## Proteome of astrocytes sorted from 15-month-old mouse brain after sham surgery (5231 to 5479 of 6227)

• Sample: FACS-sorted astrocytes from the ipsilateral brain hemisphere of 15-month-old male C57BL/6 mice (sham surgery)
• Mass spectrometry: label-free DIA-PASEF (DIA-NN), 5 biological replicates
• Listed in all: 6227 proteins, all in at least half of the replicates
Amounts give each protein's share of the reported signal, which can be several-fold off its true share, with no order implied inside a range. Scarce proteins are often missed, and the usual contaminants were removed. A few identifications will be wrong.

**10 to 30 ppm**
gene name	accession	protein name
Adam11	Q9R1V4	Disintegrin and metalloproteinase domain-containing protein 11
Aida	Q8C4Q6	Axin interactor, dorsalization-associated protein
Arhgap23	Q69ZH9	Rho GTPase-activating protein 23
Arid4b	A2CG63	AT-rich interactive domain-containing protein 4B
Bptf	A2A654	Bromodomain PHD finger transcription factor
Brpf1	B2RRD7	Peregrin
Btbd1	P58544	BTB/POZ domain-containing protein 1
Clock	O08785	Circadian locomoter output cycles protein kaput
Clp1	Q99LI9	Polyribonucleotide 5'-hydroxyl-kinase Clp1
Colgalt1	Q8K297	Procollagen galactosyltransferase 1
Dlgap1	Q9D415	Disks large-associated protein 1
Dmwd	Q08274	Dystrophia myotonica WD repeat-containing protein
Dnajc30	P59041	DnaJ homolog subfamily C member 30, mitochondrial
Eefsec	Q9JHW4	Selenocysteine-specific elongation factor
Eng	Q63961	Endoglin
Fam219a	Q9D772	Protein FAM219A
Fam50a	Q9WV03	Protein FAM50A
Gkap1	Q9JMB0	G kinase-anchoring protein 1
Hapln2	Q9ESM3	Hyaluronan and proteoglycan link protein 2
Jun	P05627	Transcription factor Jun
Lipt1	Q8VCM4	Lipoyl amidotransferase LIPT1, mitochondrial
Mboat7	Q8CHK3	Membrane-bound acylglycerophosphatidylinositol O-acyltransferase MBOAT7
Mtcp1	Q60945	Protein p13 MTCP-1
Myof	Q69ZN7	Myoferlin
Nhsl1	Q8CAF4	NHS-like protein 1
Ociad2	Q9D8W7	OCIA domain-containing protein 2
Pecr	Q99MZ7	Peroxisomal trans-2-enoyl-CoA reductase
Pik3r4	Q8VD65	Phosphoinositide 3-kinase regulatory subunit 4
Plekha2	Q9ERS5	Pleckstrin homology domain-containing family A member 2
Polr3e	Q9CZT4	DNA-directed RNA polymerase III subunit RPC5
Ppil2	Q9D787	RING-type E3 ubiquitin-protein ligase PPIL2
Ppp2r3c	Q9JK24	Serine/threonine-protein phosphatase 2A regulatory subunit B'' subunit gamma
Prkdc	P97313	DNA-dependent protein kinase catalytic subunit
Q3TTL0	Q3TTL0	Uncharacterized protein C3orf38 homolog
Rabgap1l	A6H6A9	Rab GTPase-activating protein 1-like
Rbm45	Q8BHN5	RNA-binding protein 45
Rgma	Q6PCX7	Repulsive guidance molecule A
Sema7a	Q9QUR8	Semaphorin-7A
Smpd3	Q9JJY3	Sphingomyelin phosphodiesterase 3
Snn	P61807	Stannin
Spata6	Q3U6K5	Spermatogenesis-associated protein 6
Spout1	Q3UHX9	28S rRNA (uridine-N(3))-methyltransferase
St3gal6	Q8VIB3	Type 2 lactosamine alpha-2,3-sialyltransferase
Tbp/Tbpl2	P29037	TATA-box-binding protein
Terf2	O35144	Telomeric repeat-binding factor 2
Tlr3	Q99MB1	Toll-like receptor 3
Tnip1	Q9WUU8	TNFAIP3-interacting protein 1
Trmt10c	Q3UFY8	tRNA methyltransferase 10 homolog C
Ube2b	P63147	Ubiquitin-conjugating enzyme E2 B
Wwc2	Q6NXJ0	Protein WWC2
Zyx	Q62523	Zyxin

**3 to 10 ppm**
gene name	accession	protein
Abcb4	P21440	Phosphatidylcholine translocator ABCB4
Abcd1	P48410	ATP-binding cassette sub-family D member 1
Abhd5	Q9DBL9	1-acylglycerol-3-phosphate O-acyltransferase ABHD5
Acot6	Q32Q92	Acyl-coenzyme A thioesterase 6
Acox2	Q9QXD1	Peroxisomal acyl-coenzyme A oxidase 2
Aff4	Q9ESC8	AF4/FMR2 family member 4
Agap3	Q8VHH5	Arf-GAP with GTPase, ANK repeat and PH domain-containing protein 3
Alkbh5	Q3TSG4	RNA demethylase ALKBH5
Ankhd1	E9PUR0	Ankyrin repeat and KH domain containing 1
Ankrd13d	Q6PD24	Ankyrin repeat domain-containing protein 13D
Ankrd29	A0A3Q4EGJ3	Ankyrin repeat domain 29
Ankrd44	B2RXR6	Serine/threonine-protein phosphatase 6 regulatory ankyrin repeat subunit B
Arhgap26	Q6ZQ82	Rho GTPase-activating protein 26
Arl15	Q8BGR6	ADP-ribosylation factor-like protein 15
Astn2	Q80Z10	Astrotactin-2
Atp13a5	Q3TYU2	Probable cation-transporting ATPase 13A5
Atrn	Q9WU60	Attractin
Bbs2	Q9CWF6	BBSome complex member BBS2
Bcl2	P10417	Apoptosis regulator Bcl-2
Birc6	O88738	Dual E2 ubiquitin-conjugating enzyme/E3 ubiquitin-protein ligase BIRC6
Brat1	Q8C3R1	Integrator complex assembly factor BRAT1
C1galt1	Q9JJ06	Glycoprotein-N-acetylgalactosamine 3-beta-galactosyltransferase 1
C2cd2l	Q80X80	Phospholipid transfer protein C2CD2L
C9orf72	Q6DFW0	Guanine nucleotide exchange factor C9orf72 homolog
Cby1	Q9D1C2	Protein chibby homolog 1
Ccdc9	Q8VC31	Coiled-coil domain-containing protein 9
Cdh10	P70408	Cadherin-10
Cdh5	P55284	Cadherin-5
Cdk7	Q03147	Cyclin-dependent kinase 7
Cfap70	D3YVL2	Cilia- and flagella-associated protein 70
Cfap91	Q8BRC6	Cilia- and flagella-associated protein 91
Ciao2a	Q9DCL2	Cytosolic iron-sulfur assembly component 2A
Ciao2b	Q9D187	Cytosolic iron-sulfur assembly component 2B
Cib1	Q9Z0F4	Calcium and integrin-binding protein 1
Cnot2	Q8C5L3	CCR4-NOT transcription complex subunit 2
COA4	Q8BT51	Cytochrome c oxidase assembly factor 4 homolog, mitochondrial
Cpne5	Q8JZW4	Copine-5
Ctps1	P70698	CTP synthase 1
Cxadr	P97792	Coxsackievirus and adenovirus receptor homolog
Cyp7b1	Q60991	Cytochrome P450 7B1
Ddx39a	Q8VDW0	ATP-dependent RNA helicase DDX39A
Dhfr	P00375	Dihydrofolate reductase
Dhrs3	O88876	Short-chain dehydrogenase/reductase 3
Dhx38	Q80X98	Pre-mRNA-splicing factor ATP-dependent RNA helicase PRP16
Dlg3	P70175	Disks large homolog 3
Dnaaf10	Q8BGF3	Dynein axonemal assembly factor 10
Dpcd	Q8BPA8	Protein DPCD
Dvl3	Q61062	Segment polarity protein dishevelled homolog DVL-3
Dync2li1	Q8K0T2	Cytoplasmic dynein 2 light intermediate chain 1
Efr3b	Q6ZQ18	Protein EFR3 homolog B
Emg1	O35130	Ribosomal RNA small subunit methyltransferase NEP1
Ep400	Q8CHI8	E1A-binding protein p400
Exoc2	Q9D4H1	Exocyst complex component 2
F8a1	Q00558	40-kDa huntingtin-associated protein
Fa2h	Q5MPP0	Fatty acid 2-hydroxylase
Fam151b	D3YUE4	Protein FAM151B
Fam184a	E9PW83	Family with sequence similarity 184, member A
Fkbp14	P59024	Peptidyl-prolyl cis-trans isomerase FKBP14
Fnbp1l	Q8K012	Formin-binding protein 1-like
Gal3st4	E9Q7N6	Galactose-3-O-sulfotransferase 4
Garem2	Q6PAJ3	GRB2-associated and regulator of MAPK protein 2
Gdap1l1	Q8VE33	Ganglioside-induced differentiation-associated protein 1-like 1
Gmeb1	Q9JL60	Glucocorticoid modulatory element-binding protein 1
Hgh1	Q8C3I8	Protein HGH1 homolog
Hgsnat	Q3UDW8	Heparan-alpha-glucosaminide N-acetyltransferase
Ids	Q08890	Iduronate 2-sulfatase
Igf2r	Q07113	Cation-independent mannose-6-phosphate receptor
Ints7	Q7TQK1	Integrator complex subunit 7
Ints9	Q8K114	Integrator complex subunit 9
Itch	Q8C863	E3 ubiquitin-protein ligase Itchy
Itga3	Q62470	Integrin alpha-3
Jund	P15066	Transcription factor JunD
Kansl2	Q8BQR4	KAT8 regulatory NSL complex subunit 2
Kat8	Q9D1P2	Histone acetyltransferase KAT8
Kcnc3	Q63959	Voltage-gated potassium channel KCNC3
Kctd5	Q8VC57	BTB/POZ domain-containing protein KCTD5
Kdm2a	P59997	Lysine-specific demethylase 2A
Kdm5a	Q3UXZ9	Lysine-specific demethylase 5A
Kif3b	Q61771	Kinesin-like protein KIF3B
Lamp5	Q9D387	Lysosome-associated membrane glycoprotein 5
Larp7	Q05CL8	La-related protein 7
Limd1	Q9QXD8	LIM domain-containing protein 1
Lipe	P54310	Hormone-sensitive lipase
Lonp2	Q9DBN5	Lon protease homolog 2, peroxisomal
Lpar1	P61793	Lysophosphatidic acid receptor 1
Lpcat1	Q3TFD2	Lysophosphatidylcholine acyltransferase 1
Lrch1	P62046	Leucine-rich repeat and calponin homology domain-containing protein 1
Lrrc1	Q80VQ1	Leucine-rich repeat-containing protein 1
Lrrc36	Q3V0M2	Leucine-rich repeat-containing protein 36
Lyz2	P08905	Lysozyme C-2
Map4k5	Q8BPM2	Mitogen-activated protein kinase kinase kinase kinase 5
Med31	Q9CXU1	Mediator of RNA polymerase II transcription subunit 31
Meig1	Q61845	Meiosis-expressed gene 1 protein
Mettl16	Q9CQG2	RNA N(6)-adenosine-methyltransferase METTL16
Mocs1	Q5RKZ7	Molybdenum cofactor biosynthesis protein 1
Mrpl15	Q9CPR5	Large ribosomal subunit protein uL15m
Mtmr9	Q9Z2D0	Myotubularin-related protein 9
Natd1	Q9DBW3	Protein NATD1
Nbn	Q9R207	Nibrin
Nemp1	Q6ZQE4	Nuclear envelope integral membrane protein 1
Nin	Q61043	Ninein
Nubp1	Q9R060	Cytosolic Fe-S cluster assembly factor NUBP1
Nwd1	A6H603	NACHT domain- and WD repeat-containing protein 1
Odad4	Q9D4B2	Outer dynein arm-docking complex subunit 4
Pdrg1	P59048	p53 and DNA damage-regulated protein 1
Pex13	Q9D0K1	Peroxisomal membrane protein PEX13
Pgpep1	Q9ESW8	Pyroglutamyl-peptidase 1
Phaf1	Q922R1	Phagosome assembly factor 1
Phf8	Q80TJ7	Histone lysine demethylase PHF8
Pigt	Q8BXQ2	GPI-anchor transamidase component PIGT
Pip5k1a	P70182	Phosphatidylinositol 4-phosphate 5-kinase type-1 alpha
Pkp1	P97350	Plakophilin-1
Plcb4	Q91UZ1	1-phosphatidylinositol 4,5-bisphosphate phosphodiesterase
Pld1	Q9Z280	Phospholipase D1
Plekha1	Q8BUL6	Pleckstrin homology domain-containing family A member 1
Plxdc2	Q9DC11	Plexin domain-containing protein 2
Pold1	P52431	DNA polymerase delta catalytic subunit
Polr3a	B2RXC6	DNA-directed RNA polymerase subunit
Polr3d	Q91WD1	DNA-directed RNA polymerase III subunit RPC4
Pou2f1	P25425	POU domain, class 2, transcription factor 1
Ppcs	Q8VDG5	Phosphopantothenate--cysteine ligase
Ppp1r3d	A2AJW4	Protein phosphatase 1 regulatory subunit
Ppp4r1	Q8K2V1	Serine/threonine-protein phosphatase 4 regulatory subunit 1
Prkci	Q62074	Protein kinase C iota type
Prmt7	Q922X9	Protein arginine N-methyltransferase 7
Psmg1	Q9JK23	Proteasome assembly chaperone 1
Ptpn4	Q9WU22	Tyrosine-protein phosphatase non-receptor type 4
Ptprn2	P80560	Receptor-type tyrosine-protein phosphatase N2
Ptprs	B0V2N1	Receptor-type tyrosine-protein phosphatase S
Pus1	Q9WU56	Pseudouridylate synthase 1 homolog
Pwp2	Q8BU03	Periodic tryptophan protein 2 homolog
Pym1	Q8CHP5	Partner of Y14 and mago
Q3TQI7	Q3TQI7	Splicing factor C9orf78 homolog
Qtrt1	Q9JMA2	Queuine tRNA-ribosyltransferase catalytic subunit 1
Rab11fip4	Q8BQP8	Rab11 family-interacting protein 4
Rab11fip5	Q8R361	Rab11 family-interacting protein 5
Rars2	Q3U186	Probable arginine--tRNA ligase, mitochondrial
Rasa1	E9PYG6	Ras GTPase-activating protein 1
Rbm15b	Q6PHZ5	Putative RNA-binding protein 15B
Rcor1	Q8CFE3	REST corepressor 1
Rcsd1	Q3UZA1	CapZ-interacting protein
Retreg3	Q9CQV4	Reticulophagy regulator 3
Retsat	Q64FW2	All-trans-retinol 13,14-reductase
Rfxap	Q8VCG9	Regulatory factor X-associated protein
Rhpn2	Q8BWR8	Rhophilin-2
Ripk1	Q60855	Receptor-interacting serine/threonine-protein kinase 1
Rpain	Q9CWY9	RPA-interacting protein
Rpl22l1	Q9D7S7	Ribosomal protein eL22-like 1
Rps6kc1	Q8BLK9	Ribosomal protein S6 kinase delta-1
Rpusd3	Q14AI6	Mitochondrial mRNA pseudouridine synthase Rpusd3
Rrp7a	Q9D1C9	Ribosomal RNA-processing protein 7 homolog A
Rundc3a	O08576	RUN domain-containing protein 3A
Samd1	D3YXK1	Sterile alpha motif domain-containing protein 1
Scn2a	B1AWN6	Sodium channel protein type 2 subunit alpha
Scyl1	Q9EQC5	N-terminal kinase-like protein
Sec24d	Q6NXL1	SEC24 homolog D, COPII coat complex component
Selenoh	Q3UQA7	Selenoprotein H
Sema4b	Q62179	Semaphorin-4B
Serpinb6b	O08804	NK13
Shank2	Q80Z38	SH3 and multiple ankyrin repeat domains protein 2
Slc43a2	Q8CGA3	Large neutral amino acids transporter small subunit 4
Slc4a1ap	E9PX68	Solute carrier family 4 (anion exchanger), member 1, adaptor protein
Slc4a8	Q8JZR6	Electroneutral sodium bicarbonate exchanger 1
Slc9a1	Q61165	Sodium/hydrogen exchanger 1
Slc9a8	Q8R4D1	Sodium/hydrogen exchanger 8
Slitrk2	Q810C0	SLIT and NTRK-like protein 2
Smcr8	Q3UMB5	Guanine nucleotide exchange protein SMCR8
Smyd3	Q9CWR2	Histone-lysine N-methyltransferase SMYD3
Snx14	Q8BHY8	Sorting nexin-14
Sp2	Q9D2H6	Transcription factor Sp2
Spon1	Q8VCC9	Spondin-1
St3gal2	Q11204	CMP-N-acetylneuraminate-beta-galactosamide-alpha-2,3-sialyltransferase 2
Stx16	Q8BVI5	Syntaxin-16
Surf6	P70279	Surfeit locus protein 6
Syt11	Q9R0N3	Synaptotagmin-11
Tdrd3	Q91W18	Tudor domain-containing protein 3
Tekt1	Q9DAJ2	Tektin-1
Tmem175	Q9CXY1	Endosomal/lysosomal proton channel TMEM175
Tmem181a	A0A338P7C9	Transmembrane protein 181A
Tmem245	B1AZA5	Transmembrane protein 245
Tmem70	Q921N7	Transmembrane protein 70, mitochondrial
Tor3a	Q9ER38	Torsin-3A
Tpgs1	Q99MS8	Tubulin polyglutamylase complex subunit 1
Tpst2	O88856	Protein-tyrosine sulfotransferase 2
Trim36	Q80WG7	E3 ubiquitin-protein ligase Trim36
Trio	Q0KL02	Triple functional domain protein
Triqk	B2B9E1	Triple QxxK/R motif-containing protein
Trmt61a	Q80XC2	tRNA (adenine(58)-N(1))-methyltransferase catalytic subunit TRMT61A
Ttc7b	E9Q6P5	Tetratricopeptide repeat protein 7B
Urb2	E9Q7L1	URB2 ribosome biogenesis 2 homolog (S. cerevisiae)
Usp2	O88623	Ubiquitin carboxyl-terminal hydrolase 2
Utp14b	Q6EJB6	U3 small nucleolar RNA-associated protein 14 homolog B
Vps8	Q0P5W1	Vacuolar protein sorting-associated protein 8 homolog
Wls	Q6DID7	Protein wntless homolog
Xiap	Q60989	E3 ubiquitin-protein ligase XIAP
Yipf6	Q8BR70	Protein YIPF6
Zbtb41	Q811F1	Zinc finger and BTB domain-containing protein 41
Znf143	O70230	Zinc finger protein 143